# Protein S100 (S100A11), Bos taurus

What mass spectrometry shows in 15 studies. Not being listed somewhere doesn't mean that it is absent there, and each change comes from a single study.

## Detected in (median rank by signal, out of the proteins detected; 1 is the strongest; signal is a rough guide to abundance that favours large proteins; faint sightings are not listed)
- endometrial epithelial cells	#120 of 1700 (1 study)
- corpus luteum	#130 of 1700 (1 study)
- testis	#270 of 4400 (1 study)
- MDBK cells	#310 of 3100 (1 study)
- MDBK cells (Bos taurus with Caprine alphaherpesvirus 1)	#330 of 3100 (1 study)
- cumulus cells	#370 of 2100 (1 study)
- submandibular gland	#510 of 3100 (1 study)
- blastocyst	#600 of 2300 (1 study)
- anterior pituitary	#1000 of 3800 (1 study)
- vitreous humor	#580 of 1200 (1 study)
- granulosa cells	#1300 of 4100 (1 study)
- rumen epithelium	#1300 of 3000 (1 study)
- kidney	#2600 of 5200 (1 study)
- arcuate nucleus	#2900 of 4300 (1 study)

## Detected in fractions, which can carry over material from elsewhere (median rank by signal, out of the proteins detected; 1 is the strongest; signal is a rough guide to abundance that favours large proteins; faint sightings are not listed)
- uterine fluid, extracellular vesicles	#58 of 2100 (1 study)
- endometrium, decellularized extracellular matrix	#130 of 1900 (1 study)
- ovarian medulla, decellularized extracellular matrix	#190 of 2200 (1 study)
- oviduct, decellularized extracellular matrix	#230 of 2500 (1 study)
- ovarian cortex, decellularized extracellular matrix	#210 of 1900 (1 study)
- vitreous humor, extracellular vesicles	#240 of 970 (1 study)

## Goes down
- pregnancy month >7 vs month 1-2 [corpus luteum of German Fleckvieh dairy cows]: 2.2x (n=8)

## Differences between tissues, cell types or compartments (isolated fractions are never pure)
- endometrium vs oviduct [Bos taurus decellularized extracellular matrix]: 1.7x higher (n=10)